## HexCer 18:2;O2/24:0;O

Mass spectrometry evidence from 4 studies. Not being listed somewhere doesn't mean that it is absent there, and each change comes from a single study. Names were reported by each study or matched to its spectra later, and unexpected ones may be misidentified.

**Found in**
- latex (Hevea brasiliensis) — 1 study
- latex (Hevea guianensis) — 1 study
- latex (Hevea pauciflora) — 1 study
- latex (Hevea spruceana) — 1 study
- superior frontal grey matter (Homo sapiens) — 1 study
- superior frontal white matter (Homo sapiens) — 1 study
- superior parietal grey matter (Homo sapiens) — 1 study
- superior parietal white matter (Homo sapiens) — 1 study
- aerial parts (Oryza sativa) — 1 study
- aerial parts (Solanum melongena) — 1 study

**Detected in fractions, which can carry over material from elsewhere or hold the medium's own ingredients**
- skeletal muscle, mitochondria (Mus musculus) — 1 study

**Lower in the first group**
- postmortem superior frontal white matter of human brain | FTD with GRN mutation vs controls | 2.8-fold (n=6)